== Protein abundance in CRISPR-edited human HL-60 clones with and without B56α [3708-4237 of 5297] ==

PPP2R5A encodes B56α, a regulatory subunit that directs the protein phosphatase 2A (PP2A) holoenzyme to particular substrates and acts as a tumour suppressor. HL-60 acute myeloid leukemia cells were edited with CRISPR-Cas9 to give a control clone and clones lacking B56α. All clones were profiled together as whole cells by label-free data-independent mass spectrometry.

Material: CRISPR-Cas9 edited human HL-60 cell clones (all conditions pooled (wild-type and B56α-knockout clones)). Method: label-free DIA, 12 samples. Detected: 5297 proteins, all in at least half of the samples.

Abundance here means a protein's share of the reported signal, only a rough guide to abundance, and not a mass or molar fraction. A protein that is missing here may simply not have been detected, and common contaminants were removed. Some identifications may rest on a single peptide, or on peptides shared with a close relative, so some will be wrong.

gene	description	abundance (ppm)
ILK	Scaffold protein ILK	7.2
STK38L	Serine/threonine-protein kinase 38-like	7.2
PUSL1	tRNA pseudouridine synthase-like 1	7.2
PECAM1	Platelet endothelial cell adhesion molecule	7.2
NHLRC3	NHL repeat-containing protein 3	7.1
LIMS1	LIM and senescent cell antigen-like-containing domain protein 1	7.1
KDM4A	Lysine-specific demethylase 4A	7.1
SETDB1	Histone-lysine N-methyltransferase SETDB1	7.1
NIN	Ninein	7.1
PDP1	[Pyruvate dehydrogenase [acetyl-transferring]]-phosphatase 1, mitochondrial	7.1
TMEM63A	Mechanosensitive cation channel TMEM63A	7.1
STAT6	Signal transducer and activator of transcription 6	7.1
RUNX2	Runt-related transcription factor 2	7.1
GPATCH8	G patch domain-containing protein 8	7.1
PALM2AKAP2	PALM2-AKAP2 fusion protein	7.1
GGPS1	Geranylgeranyl pyrophosphate synthase	7.1
FCF1	rRNA-processing protein FCF1 homolog	7.1
PPP2R5E	Serine/threonine-protein phosphatase 2A 56 kDa regulatory subunit epsilon isoform	7.1
HLA-C	HLA class I histocompatibility antigen, C alpha chain	7.1
BSN	Protein bassoon	7.1
SSBP3	Single-stranded DNA-binding protein 3	7.1
IRAK4	Interleukin-1 receptor-associated kinase 4	7.1
CDAN1	Codanin-1	7
SLC20A1	Sodium-dependent phosphate transporter 1	7
MTR	Methionine synthase	7
NFE2	Transcription factor NF-E2 45 kDa subunit	7
AP1B1	AP-1 complex subunit beta-1	7
SMYD3	Histone-lysine N-methyltransferase SMYD3	7
NF2	Merlin	7
ACD	Adrenocortical dysplasia protein homolog	7
MAZ	Myc-associated zinc finger protein	7
ICMT	Protein-S-isoprenylcysteine O-methyltransferase	7
AGPAT3	1-acyl-sn-glycerol-3-phosphate acyltransferase gamma	7
MGME1	Mitochondrial genome maintenance exonuclease 1	6.9
ATR	Serine/threonine-protein kinase ATR	6.9
PAGE5	P antigen family member 5	6.9
NT5C3A	Cytosolic 5'-nucleotidase 3A	6.9
ATG7	Ubiquitin-like modifier-activating enzyme ATG7	6.9
RECQL4	ATP-dependent DNA helicase Q4	6.9
AKAP17A	A-kinase anchor protein 17A	6.9
MICALL1	MICAL-like protein 1	6.9
ATXN2	Ataxin-2	6.9
FGD3	FYVE, RhoGEF and PH domain-containing protein 3	6.9
EXOC6	Exocyst complex component 6	6.9
PBX2	Pre-B-cell leukemia transcription factor 2	6.9
SRPK2	SRSF protein kinase 2	6.9
TRIT1	tRNA dimethylallyltransferase	6.9
DSCC1	Sister chromatid cohesion protein DCC1	6.9
MED29	Mediator of RNA polymerase II transcription subunit 29	6.9
STRN4	Striatin-4	6.9
CD55	Complement decay-accelerating factor	6.8
TOR1AIP2	Torsin-1A-interacting protein 2	6.8
MCCC2	Methylcrotonoyl-CoA carboxylase beta chain, mitochondrial	6.8
FYB1	FYN-binding protein 1	6.8
USF1	Upstream stimulatory factor 1	6.8
FLVCR1	Choline/ethanolamine transporter FLVCR1	6.8
SVIP	Small VCP/p97-interacting protein	6.8
SH3GLB2	Endophilin-B2	6.8
NSD3	Histone-lysine N-methyltransferase NSD3	6.8
SCAF4	SR-related and CTD-associated factor 4	6.8
RBM4B	RNA-binding protein 4B	6.8
POP4	Ribonuclease P protein subunit p29	6.8
NOL8	Nucleolar protein 8	6.8
MT-ND1	NADH-ubiquinone oxidoreductase chain 1	6.8
RAB5IF	GEL complex subunit OPTI	6.8
NCKIPSD	NCK-interacting protein with SH3 domain	6.8
OSTM1	Osteopetrosis-associated transmembrane protein 1	6.8
BRPF1	Peregrin	6.8
C1D	Nuclear nucleic acid-binding protein C1D	6.8
NKAPD1	Uncharacterized protein NKAPD1	6.8
DNMT1	DNA (cytosine-5)-methyltransferase 1	6.8
RPL36AL	Ribosomal protein eL42-like	6.7
MCTS1	Malignant T-cell-amplified sequence 1	6.7
ALG1	Chitobiosyldiphosphodolichol beta-mannosyltransferase	6.7
LAMTOR3	Ragulator complex protein LAMTOR3	6.7
RPP40	Ribonuclease P protein subunit p40	6.7
NUDT4	Diphosphoinositol polyphosphate phosphohydrolase 2	6.7
CD320	CD320 antigen	6.7
MPST	3-mercaptopyruvate sulfurtransferase	6.7
TBL1X	F-box-like/WD repeat-containing protein TBL1X	6.7
CETN3	Centrin-3	6.7
TRMT10A	tRNA methyltransferase 10 homolog A	6.7
CHCHD7	Coiled-coil-helix-coiled-coil-helix domain-containing protein 7	6.7
NDUFA13	NADH dehydrogenase [ubiquinone] 1 alpha subcomplex subunit 13	6.7
COMMD7	COMM domain-containing protein 7	6.6
ZNF516	Zinc finger protein 516	6.6
CHMP2B	Charged multivesicular body protein 2b	6.6
SDHC	Succinate dehydrogenase cytochrome b560 subunit, mitochondrial	6.6
NDUFA11	NADH dehydrogenase [ubiquinone] 1 alpha subcomplex subunit 11	6.6
ECD	Protein ecdysoneless homolog	6.6
TMEM167A	Protein kish-A	6.6
PPFIBP2	Liprin-beta-2	6.6
RAP2B	Ras-related protein Rap-2b	6.6
DNAH1	Dynein axonemal heavy chain 1	6.6
TMEM259	Membralin	6.6
UBXN1	UBX domain-containing protein 1	6.6
ATF6B	Cyclic AMP-dependent transcription factor ATF-6 beta	6.6
MED27	Mediator of RNA polymerase II transcription subunit 27	6.5
EHMT1	Histone-lysine N-methyltransferase EHMT1	6.5
B4GALT1	Beta-1,4-galactosyltransferase 1	6.5
ARFRP1	ADP-ribosylation factor-related protein 1	6.5
NDFIP2	NEDD4 family-interacting protein 2	6.5
VEZF1	Vascular endothelial zinc finger 1	6.5
TUBB1	Tubulin beta-1 chain	6.5
CLPTM1	Putative lipid scramblase CLPTM1	6.5
UQCR11	Cytochrome b-c1 complex subunit 10	6.5
FAM118A	Protein FAM118A	6.5
GLE1	mRNA export factor GLE1	6.5
FBXO7	F-box only protein 7	6.5
GIGYF2	GRB10-interacting GYF protein 2	6.5
SOAT1	Sterol O-acyltransferase 1	6.5
GPATCH11	G patch domain-containing protein 11	6.5
REXO2	Oligoribonuclease, mitochondrial	6.5
ATP13A3	Polyamine-transporting ATPase 13A3	6.5
IFRD2	Interferon-related developmental regulator 2	6.5
SEC23IP	SEC23-interacting protein	6.5
STAU2	Double-stranded RNA-binding protein Staufen homolog 2	6.5
DIPK2A	Divergent protein kinase domain 2A	6.5
IFT25	Intraflagellar transport protein 25 homolog	6.5
SNX6	Sorting nexin-6	6.4
RBM39	RNA-binding protein 39	6.4
CHRAC1	Chromatin accessibility complex protein 1	6.4
PIP4P1	Type 1 phosphatidylinositol 4,5-bisphosphate 4-phosphatase	6.4
IL1RAP	Interleukin-1 receptor accessory protein	6.4
C5orf22	UPF0489 protein C5orf22	6.4
NSUN5	28S rRNA (cytosine-C(5))-methyltransferase	6.4
CYP51A1	Lanosterol 14-alpha demethylase	6.4
TIPIN	TIMELESS-interacting protein	6.4
DCAF16	DDB1- and CUL4-associated factor 16	6.4
DCAKD	Dephospho-CoA kinase domain-containing protein	6.4
WDR88	WD repeat-containing protein 88	6.4
CDC16	Cell division cycle protein 16 homolog	6.4
MED28	Mediator of RNA polymerase II transcription subunit 28	6.4
UNK	RING finger protein unkempt homolog	6.4
SDHAF2	Succinate dehydrogenase assembly factor 2, mitochondrial	6.4
UPRT	Uracil phosphoribosyltransferase homolog	6.3
HMMR	Hyaluronan mediated motility receptor	6.3
MT-CO3	Cytochrome c oxidase subunit 3	6.3
SPTA1	Spectrin alpha chain, erythrocytic 1	6.3
MAD1L1	Mitotic spindle assembly checkpoint protein MAD1	6.3
GNA11	Guanine nucleotide-binding protein subunit alpha-11	6.3
MAPKAPK2	MAP kinase-activated protein kinase 2	6.3
GDAP1	Ganglioside-induced differentiation-associated protein 1	6.3
ARHGAP9	Rho GTPase-activating protein 9	6.3
RPP14	Ribonuclease P protein subunit p14	6.3
DECR2	Peroxisomal 2,4-dienoyl-CoA reductase [(3E)-enoyl-CoA-producing]	6.3
TGFBRAP1	Transforming growth factor-beta receptor-associated protein 1	6.3
FDX1	Adrenodoxin, mitochondrial	6.3
ZGPAT	Zinc finger CCCH-type with G patch domain-containing protein	6.3
PTGR1	Prostaglandin reductase 1	6.2
SLC38A1	Sodium-coupled neutral amino acid symporter 1	6.2
DMXL2	DmX-like protein 2	6.2
ARRDC1	Arrestin domain-containing protein 1	6.2
NCBP3	Nuclear cap-binding protein subunit 3	6.2
PSAP	Prosaposin	6.2
MAN2B2	Epididymis-specific alpha-mannosidase	6.2
BRWD1	Bromodomain and WD repeat-containing protein 1	6.2
RYBP	RING1 and YY1-binding protein	6.2
TAP1	Antigen peptide transporter 1	6.1
LRRC41	Leucine-rich repeat-containing protein 41	6.1
SLC25A37	Mitoferrin-1	6.1
CKAP5	Cytoskeleton-associated protein 5	6.1
SP4	Transcription factor Sp4	6.1
SORL1	Sortilin-related receptor	6.1
GATAD2A	Transcriptional repressor p66-alpha	6.1
LAIR1	Leukocyte-associated immunoglobulin-like receptor 1	6.1
STAM2	Signal transducing adapter molecule 2	6.1
RABEP2	Rab GTPase-binding effector protein 2	6
PPT2	Lysosomal thioesterase PPT2	6
BAZ1A	Bromodomain adjacent to zinc finger domain protein 1A	6
ELOF1	Transcription elongation factor 1 homolog	6
UBE2B	Ubiquitin-conjugating enzyme E2 B	6
PIAS1	E3 SUMO-protein ligase PIAS1	6
G3BP2	Ras GTPase-activating protein-binding protein 2	6
EXOSC10	Exosome complex component 10	6
DTYMK	Thymidylate kinase	6
MOV10	Helicase MOV-10	6
PI4K2A	Phosphatidylinositol 4-kinase type 2-alpha	6
HIF1AN	Hypoxia-inducible factor 1-alpha inhibitor	5.9
EDN3	Endothelin-3	5.9
MAP4K5	Mitogen-activated protein kinase kinase kinase kinase 5	5.9
AIRIM	AFG2-interacting ribosome maturation factor	5.9
RFTN1	Raftlin	5.9
SEC61A1	Protein transport protein Sec61 subunit alpha isoform 1	5.9
HPS3	BLOC-2 complex member HPS3	5.9
IQGAP3	Ras GTPase-activating-like protein IQGAP3	5.9
QTRT2	Queuine tRNA-ribosyltransferase accessory subunit 2	5.9
MTF2	Metal-response element-binding transcription factor 2	5.9
TRIM4	E3 ubiquitin-protein ligase TRIM4	5.9
FOXP1	Forkhead box protein P1	5.9
TUBB6	Tubulin beta-6 chain	5.9
RELA	Transcription factor p65	5.9
AMDHD2	N-acetylglucosamine-6-phosphate deacetylase	5.9
DDA1	DET1- and DDB1-associated protein 1	5.8
MKLN1	Muskelin	5.8
HNRNPA1L2	Heterogeneous nuclear ribonucleoprotein A1-like 2	5.8
DCAF11	DDB1- and CUL4-associated factor 11	5.8
ACSL1	Long-chain-fatty-acid--CoA ligase 1	5.8
PRR11	Proline-rich protein 11	5.8
FOXK2	Forkhead box protein K2	5.8
COL6A6	Collagen alpha-6(VI) chain	5.8
MRPL4	Large ribosomal subunit protein uL4m	5.8
NBDY	Negative regulator of P-body association	5.8
TBCD	Tubulin-specific chaperone D	5.8
IRF2BPL	Probable E3 ubiquitin-protein ligase IRF2BPL	5.8
LRRC58	Leucine-rich repeat-containing protein 58	5.8
SETD7	Histone-lysine N-methyltransferase SETD7	5.8
ATF1	Cyclic AMP-dependent transcription factor ATF-1	5.8
AP2S1	AP-2 complex subunit sigma	5.8
MALSU1	Mitochondrial assembly of ribosomal large subunit protein 1	5.8
PAQR9	Membrane progestin receptor epsilon	5.7
CTDP1	RNA polymerase II subunit A C-terminal domain phosphatase	5.7
EED	Polycomb protein EED	5.7
SHARPIN	Sharpin	5.7
SNX4	Sorting nexin-4	5.7
ATXN3	Ataxin-3	5.7
RPAP2	Putative RNA polymerase II subunit B1 CTD phosphatase RPAP2	5.7
GBA1	Lysosomal acid glucosylceramidase	5.7
PRDM10	PR domain zinc finger protein 10	5.6
TMEM65	Transmembrane protein 65	5.6
RCOR2	REST corepressor 2	5.6
RBMS1	RNA-binding motif, single-stranded-interacting protein 1	5.6
TRIM33	E3 ubiquitin-protein ligase TRIM33	5.6
LONP2	Lon protease homolog 2, peroxisomal	5.6
C1orf174	UPF0688 protein C1orf174	5.6
PHKG2	Phosphorylase b kinase gamma catalytic chain, liver/testis isoform	5.6
SERPINB5	Serpin B5	5.6
BLVRB	Flavin reductase (NADPH)	5.6
SLC12A9	Solute carrier family 12 member 9	5.6
DNASE1L1	Deoxyribonuclease-1-like 1	5.6
FMNL1	Formin-like protein 1	5.6
METTL17	Ribosome assembly protein METTL17, mitochondrial	5.5
SLC39A10	Zinc transporter ZIP10	5.5
EMC3	ER membrane protein complex subunit 3	5.5
BABAM1	BRISC and BRCA1-A complex member 1	5.5
SLC25A19	Mitochondrial thiamine pyrophosphate carrier	5.5
METTL5	rRNA N(6)-adenosine-methyltransferase METTL5	5.5
CCDC91	Coiled-coil domain-containing protein 91	5.5
ABHD12	Lysophosphatidylserine lipase ABHD12	5.5
KDM1B	Lysine-specific histone demethylase 2	5.5
PARS2	Probable proline--tRNA ligase, mitochondrial	5.5
SUN2	SUN domain-containing protein 2	5.5
HCFC1	Host cell factor 1	5.5
ANAPC4	Anaphase-promoting complex subunit 4	5.5
ARHGAP35	Rho GTPase-activating protein 35	5.4
ALKBH3	Alpha-ketoglutarate-dependent dioxygenase alkB homolog 3	5.4
PBXIP1	Pre-B-cell leukemia transcription factor-interacting protein 1	5.4
SMAD1	Mothers against decapentaplegic homolog 1	5.4
THOC3	THO complex subunit 3	5.4
MCL1	Induced myeloid leukemia cell differentiation protein Mcl-1	5.4
PDLIM5	PDZ and LIM domain protein 5	5.4
PLEKHO2	Pleckstrin homology domain-containing family O member 2	5.4
OXSM	3-oxoacyl-[acyl-carrier-protein] synthase, mitochondrial	5.4
SLC33A1	Acetyl-coenzyme A transporter 1	5.4
ELP5	Elongator complex protein 5	5.4
GCHFR	GTP cyclohydrolase 1 feedback regulatory protein	5.4
RPE	Ribulose-phosphate 3-epimerase	5.4
KIF22	Kinesin-like protein KIF22	5.4
CHD2	Chromodomain-helicase-DNA-binding protein 2	5.4
GFAP	Glial fibrillary acidic protein	5.3
SETX	Probable helicase senataxin	5.3
CARD8	Caspase recruitment domain-containing protein 8	5.3
TBC1D13	TBC1 domain family member 13	5.3
CDKN2AIPNL	CDKN2AIP N-terminal-like protein	5.3
PJA2	E3 ubiquitin-protein ligase Praja-2	5.3
TGOLN2	Trans-Golgi network integral membrane protein 2	5.3
MED8	Mediator of RNA polymerase II transcription subunit 8	5.3
ORC3	Origin recognition complex subunit 3	5.3
ZCRB1	Zinc finger CCHC-type and RNA-binding motif-containing protein 1	5.3
WDTC1	WD and tetratricopeptide repeats protein 1	5.3
BOLA3	BolA-like protein 3	5.3
TNFRSF8	Tumor necrosis factor receptor superfamily member 8	5.3
MIEF1	Mitochondrial ribosome and complex I assembly factor AltMIEF1	5.3
CYP20A1	Cytochrome P450 20A1	5.3
STEEP1	STING ER exit protein	5.3
IMMT	MICOS complex subunit MIC60	5.3
PPP1R2	Protein phosphatase inhibitor 2	5.3
EIF4ENIF1	Eukaryotic translation initiation factor 4E transporter	5.3
GNPAT	Dihydroxyacetone phosphate acyltransferase	5.3
ALAD	Delta-aminolevulinic acid dehydratase	5.3
UBE3A	Ubiquitin-protein ligase E3A	5.3
PIGS	GPI-anchor transamidase component PIGS	5.3
AIDA	Axin interactor, dorsalization-associated protein	5.2
TRIM38	E3 ubiquitin-protein ligase TRIM38	5.2
ZBTB1	Zinc finger and BTB domain-containing protein 1	5.2
CDYL	Chromodomain Y-like protein	5.2
MCRIP2	MAPK regulated corepressor interacting protein 2	5.2
CDK13	Cyclin-dependent kinase 13	5.2
ALG10/ALG10B	Dol-P-Glc:Glc(2)Man(9)GlcNAc(2)-PP-Dol alpha-1,2-glucosyltransferase	5.2
HELZ	Probable helicase with zinc finger domain	5.2
RAD51C	DNA repair protein RAD51 homolog 3	5.2
CCNB1	G2/mitotic-specific cyclin-B1	5.2
C19orf25	UPF0449 protein C19orf25	5.1
ANKRD44	Serine/threonine-protein phosphatase 6 regulatory ankyrin repeat subunit B	5.1
ZFAND5	AN1-type zinc finger protein 5	5.1
CCDC59	Thyroid transcription factor 1-associated protein 26	5.1
DGKE	Diacylglycerol kinase epsilon	5.1
RPS6KB2	Ribosomal protein S6 kinase beta-2	5.1
CASP3	Caspase-3	5.1
COMMD4	COMM domain-containing protein 4	5.1
PSMC3IP	Homologous-pairing protein 2 homolog	5.1
CAMKK2	Calcium/calmodulin-dependent protein kinase kinase 2	5.1
TDG	G/T mismatch-specific thymine DNA glycosylase	5.1
RAB31/RAB22A	Ras-related protein Rab-31	5.1
KRAS	GTPase KRas	5.1
TDP2	Tyrosyl-DNA phosphodiesterase 2	5
OSBPL5	Oxysterol-binding protein-related protein 5	5
MED9	Mediator of RNA polymerase II transcription subunit 9	5
POLL	DNA polymerase lambda	5
STAG2	Cohesin subunit SA-2	5
TMEM87A	Transmembrane protein 87A	5
KDM5B	Lysine-specific demethylase 5B	5
CENPH	Centromere protein H	5
TAF2	Transcription initiation factor TFIID subunit 2	5
RRAGA	Ras-related GTP-binding protein A	5
NME6	Nucleoside diphosphate kinase 6	5
SINHCAF	SIN3-HDAC complex-associated factor	5
TAMM41	Phosphatidate cytidylyltransferase, mitochondrial	5
SPPL2A	Signal peptide peptidase-like 2A	5
TUBGCP3	Gamma-tubulin complex component 3	5
POLR1H	DNA-directed RNA polymerase I subunit RPA12	5
MRPS16	Small ribosomal subunit protein bS16m	5
SLC27A2	Long-chain fatty acid transport protein 2	5
TRIM11	E3 ubiquitin-protein ligase TRIM11	5
MRTFA	Myocardin-related transcription factor A	4.9
SCAF8	SR-related and CTD-associated factor 8	4.9
NUDT8	Mitochondrial coenzyme A diphosphatase NUDT8	4.9
SHC1	SHC-transforming protein 1	4.9
CEBPB	CCAAT/enhancer-binding protein beta	4.9
COQ8A	Atypical kinase COQ8A, mitochondrial	4.9
COX7B	Cytochrome c oxidase subunit 7B, mitochondrial	4.9
PNKP	Bifunctional polynucleotide phosphatase/kinase	4.9
NDUFAF1	Complex I intermediate-associated protein 30, mitochondrial	4.9
CWC27	Spliceosome-associated protein CWC27 homolog	4.9
STAP1	Signal-transducing adaptor protein 1	4.9
RHOF	Rho-related GTP-binding protein RhoF	4.9
KTN1	Kinectin	4.9
NUCB2	Nucleobindin-2	4.9
NUCB1	Nucleobindin-1	4.8
DAG1	Dystroglycan 1	4.8
NDOR1	NADPH-dependent diflavin oxidoreductase 1	4.8
ALDH16A1	Aldehyde dehydrogenase family 16 member A1	4.8
PLXNA2	Plexin-A2	4.8
RNPC3	RNA-binding region-containing protein 3	4.8
PUDP	Pseudouridine-5'-phosphatase	4.8
CSNK1D	Casein kinase I isoform delta	4.8
TNIP1	TNFAIP3-interacting protein 1	4.8
RUSF1	RUS family member 1	4.8
TAF7	Transcription initiation factor TFIID subunit 7	4.8
SYF2	Pre-mRNA-splicing factor SYF2	4.8
TMEM41B	Transmembrane protein 41B	4.8
APP	Amyloid-beta precursor protein	4.7
ALG5	Dolichyl-phosphate beta-glucosyltransferase	4.7
UQCR10	Cytochrome b-c1 complex subunit 9	4.7
RAPGEF1	Rap guanine nucleotide exchange factor 1	4.7
ACSL5	Long-chain-fatty-acid--CoA ligase 5	4.7
PATL1	Protein PAT1 homolog 1	4.7
CNNM3	Metal transporter CNNM3	4.7
LMBRD2	G-protein coupled receptor-associated protein LMBRD2	4.7
HIP1R	Huntingtin-interacting protein 1-related protein	4.7
YIPF6	Protein YIPF6	4.7
CERS6	Ceramide synthase 6	4.7
ITM2A	Integral membrane protein 2A	4.7
TRAPPC6B	Trafficking protein particle complex subunit 6B	4.7
ACTR8	Actin-related protein 8	4.7
TOMM6	Mitochondrial import receptor subunit TOM6 homolog	4.7
MT2A	Metallothionein-2	4.7
AGL	Glycogen debranching enzyme	4.7
TSFM	Elongation factor Ts, mitochondrial	4.7
MLKL	Mixed lineage kinase domain-like protein	4.7
MED25	Mediator of RNA polymerase II transcription subunit 25	4.6
ASDURF	ASNSD1 upstream open reading frame protein	4.6
TIMM17A	Mitochondrial import inner membrane translocase subunit Tim17-A	4.6
AMFR	E3 ubiquitin-protein ligase AMFR	4.6
SRSF8	Serine/arginine-rich splicing factor 8	4.6
CAPN2	Calpain-2 catalytic subunit	4.6
MTHFR	Methylenetetrahydrofolate reductase (NADPH)	4.6
TESC	Calcineurin B homologous protein 3	4.6
MZT2A	Mitotic-spindle organizing protein 2A	4.6
MAN2A2	Alpha-mannosidase 2x	4.6
POLR2M	DNA-directed RNA polymerase II subunit GRINL1A	4.6
GNG10	Guanine nucleotide-binding protein G(I)/G(S)/G(O) subunit gamma-10	4.6
EML4	Echinoderm microtubule-associated protein-like 4	4.6
NUDT9	ADP-ribose pyrophosphatase, mitochondrial	4.6
CDC42BPA	Serine/threonine-protein kinase MRCK alpha	4.6
SEC22A	Vesicle-trafficking protein SEC22a	4.6
ZBTB7A	Zinc finger and BTB domain-containing protein 7A	4.6
SREK1IP1	Protein SREK1IP1	4.6
BCLAF1	Bcl-2-associated transcription factor 1	4.6
PPIL2	RING-type E3 ubiquitin-protein ligase PPIL2	4.6
RNF149	E3 ubiquitin-protein ligase RNF149	4.6
NCEH1	Neutral cholesterol ester hydrolase 1	4.5
TBC1D10A	TBC1 domain family member 10A	4.5
CAP1	Adenylyl cyclase-associated protein 1	4.5
SCRN3	Secernin-3	4.5
KANSL3	KAT8 regulatory NSL complex subunit 3	4.5
CAPN15	Calpain-15	4.5
ESYT2	Extended synaptotagmin-2	4.5
TBP	TATA-box-binding protein	4.5
NT5C2	Cytosolic purine 5'-nucleotidase	4.5
TIMMDC1	Complex I assembly factor TIMMDC1, mitochondrial	4.5
EIF4EBP2	Eukaryotic translation initiation factor 4E-binding protein 2	4.5
DCAF8	DDB1- and CUL4-associated factor 8	4.5
ZNF148	Zinc finger protein 148	4.4
TAB2	TGF-beta-activated kinase 1 and MAP3K7-binding protein 2	4.4
CEP44	Centrosomal protein of 44 kDa	4.4
PIBF1	Progesterone-induced-blocking factor 1	4.4
ABCB7	Iron-sulfur clusters transporter ABCB7, mitochondrial	4.4
MTERF3	Transcription termination factor 3, mitochondrial	4.4
SFXN4	Sideroflexin-4	4.4
MAP4K4	Mitogen-activated protein kinase kinase kinase kinase 4	4.4
PPP3R1	Calcineurin subunit B type 1	4.4
BUD13	BUD13 homolog	4.4
BAG5	BAG family molecular chaperone regulator 5	4.4
CEBPA	CCAAT/enhancer-binding protein alpha	4.4
NFATC1	Nuclear factor of activated T-cells, cytoplasmic 1	4.4
PFKP	ATP-dependent 6-phosphofructokinase, platelet type	4.4
AP3B1	AP-3 complex subunit beta-1	4.4
BCAP29	B-cell receptor-associated protein 29	4.4
DUSP11	RNA/RNP complex-1-interacting phosphatase	4.4
SHKBP1	SH3KBP1-binding protein 1	4.4
INPP1	Inositol polyphosphate 1-phosphatase	4.4
MYSM1	Deubiquitinase MYSM1	4.4
PEX1	Peroxisomal ATPase PEX1	4.4
SHPRH	E3 ubiquitin-protein ligase SHPRH	4.4
TANGO6	Transport and Golgi organization protein 6 homolog	4.4
TRMT11	tRNA (guanine(10)-N(2))-methyltransferase TRMT11	4.4
SLC15A4	Solute carrier family 15 member 4	4.4
ZMIZ1	Zinc finger MIZ domain-containing protein 1	4.4
PHF8	Histone lysine demethylase PHF8	4.3
SCPEP1	Retinoid-inducible serine carboxypeptidase	4.3
FBXO9	F-box only protein 9	4.3
VPS53	Vacuolar protein sorting-associated protein 53 homolog	4.3
PSMD11	26S proteasome non-ATPase regulatory subunit 11	4.3
VTI1A	Vesicle transport through interaction with t-SNAREs homolog 1A	4.3
HSF1	Heat shock factor protein 1	4.3
VMP1	Vacuole membrane protein 1	4.3
AGA	N(4)-(beta-N-acetylglucosaminyl)-L-asparaginase	4.3
PAPOLG	Poly(A) polymerase gamma	4.3
TLK2	Serine/threonine-protein kinase tousled-like 2	4.3
VAMP3	Vesicle-associated membrane protein 3	4.3
RASA1	Ras GTPase-activating protein 1	4.3
VAPA	Vesicle-associated membrane protein-associated protein A	4.3
PHKA2	Phosphorylase b kinase regulatory subunit alpha, liver isoform	4.3
RTN4	Reticulon-4	4.3
PICALM	Phosphatidylinositol-binding clathrin assembly protein	4.2
STX16	Syntaxin-16	4.2
FOXRED1	FAD-dependent oxidoreductase domain-containing protein 1	4.2
NAE1	NEDD8-activating enzyme E1 regulatory subunit	4.2
CDCA7L	Cell division cycle-associated 7-like protein	4.2
NUCKS1	Nuclear ubiquitous casein and cyclin-dependent kinase substrate 1	4.2
RPGR	X-linked retinitis pigmentosa GTPase regulator	4.2
SLC2A3	Solute carrier family 2, facilitated glucose transporter member 3	4.2
N4BP1	NEDD4-binding protein 1	4.2
GNPTG	N-acetylglucosamine-1-phosphotransferase subunit gamma	4.2
NSF	Vesicle-fusing ATPase	4.2
BLOC1S2	Biogenesis of lysosome-related organelles complex 1 subunit 2	4.2
CAMKMT	Calmodulin-lysine N-methyltransferase	4.2
SLC19A1	Reduced folate transporter	4.2
LYRM2	LYR motif-containing protein 2	4.2
CEP41	Centrosomal protein of 41 kDa	4.2
ANKRD22	Ankyrin repeat domain-containing protein 22	4.2
CDCA7	Cell division cycle-associated protein 7	4.1
NSMAF	Protein FAN	4.1
APOO	MICOS complex subunit MIC26	4.1
ECE1	Endothelin-converting enzyme 1	4.1
ATP11C	Phospholipid-transporting ATPase IG	4.1
CCDC137	Coiled-coil domain-containing protein 137	4.1
ETV3	ETS translocation variant 3	4.1
TMED4	Transmembrane emp24 domain-containing protein 4	4.1
CAS1_BOVIN	Contaminant #3	4.1
ARPP21	cAMP-regulated phosphoprotein 21	4.1
LDB1	LIM domain-binding protein 1	4.1
GATD1	Glutamine amidotransferase-like class 1 domain-containing protein 1	4.1
ENDOD1	Endonuclease domain-containing 1 protein	4.1
PRKACA	cAMP-dependent protein kinase catalytic subunit alpha	4.1
SELENON	Selenoprotein N	4.1
JUND	Transcription factor JunD	4.1
ESYT1	Extended synaptotagmin-1	4.1
BAD	Bcl2-associated agonist of cell death	4.1
MTG2	Mitochondrial ribosome-associated GTPase 2	4.1
KANSL1	KAT8 regulatory NSL complex subunit 1	4.1
UBR1	E3 ubiquitin-protein ligase UBR1	4
FLII	Protein flightless-1 homolog	4
CBX2	Chromobox protein homolog 2	4
PPP2CB	Serine/threonine-protein phosphatase 2A catalytic subunit beta isoform	4
SP1	Transcription factor Sp1	4
LMNA	Prelamin-A/C	4
GPR89A/GPR89B	Golgi pH regulator A	4
ANP32CP	Putative uncharacterized protein ANP32CP	4
LGALS9B/LGALS9C	Galectin-9B	4
ZFP36L2	mRNA decay activator protein ZFP36L2	4
CLTB	Clathrin light chain B	4
TENT2	Poly(A) RNA polymerase GLD2	4
CARD19	Caspase recruitment domain-containing protein 19	4
HUS1	Checkpoint protein HUS1	4
FDPS	Farnesyl pyrophosphate synthase	3.9
PLAUR	Urokinase plasminogen activator surface receptor	3.9
ANLN	Anillin	3.9
ACSS1	Acetyl-coenzyme A synthetase 2-like, mitochondrial	3.9
CDK5RAP1	Mitochondrial tRNA methylthiotransferase CDK5RAP1	3.9
PABPC5	Polyadenylate-binding protein 5	3.9
AKT1S1	Proline-rich AKT1 substrate 1	3.9
KLHL11	Kelch-like protein 11	3.9
TYROBP	TYRO protein tyrosine kinase-binding protein	3.9
RAB4B	Ras-related protein Rab-4B	3.9
GAK	Cyclin-G-associated kinase	3.9
TLE3	Transducin-like enhancer protein 3	3.9
PNKD	Probable thioesterase PNKD	3.9
SP2	Transcription factor Sp2	3.9
GPATCH4	G patch domain-containing protein 4	3.9
NPRL3	GATOR1 complex protein NPRL3	3.8
AARSD1	Alanyl-tRNA editing protein Aarsd1	3.8
ZW10	Centromere/kinetochore protein zw10 homolog	3.8
WDR48	WD repeat-containing protein 48	3.8
ATAD2B	ATPase family AAA domain-containing protein 2B	3.8
BCAP31	B-cell receptor-associated protein 31	3.8
NCOR2	Nuclear receptor corepressor 2	3.8
SMARCAD1	SWI/SNF-related matrix-associated actin-dependent regulator of chromatin subfamily A containing DEAD/H box 1	3.8
DIS3L	DIS3-like exonuclease 1	3.8
RRP12	RRP12-like protein	3.8
PLEKHF2	Pleckstrin homology domain-containing family F member 2	3.8
B3GALT6	Beta-1,3-galactosyltransferase 6	3.8
PDCL	Phosducin-like protein	3.8
TAPT1	Transmembrane anterior posterior transformation protein 1 homolog	3.7
SLC35F6	Solute carrier family 35 member F6	3.7
GTF3C1	General transcription factor 3C polypeptide 1	3.7
DNAJC19	Mitochondrial import inner membrane translocase subunit TIM14	3.7
GMDS	GDP-mannose 4,6 dehydratase	3.7
TMEM179B	Transmembrane protein 179B	3.7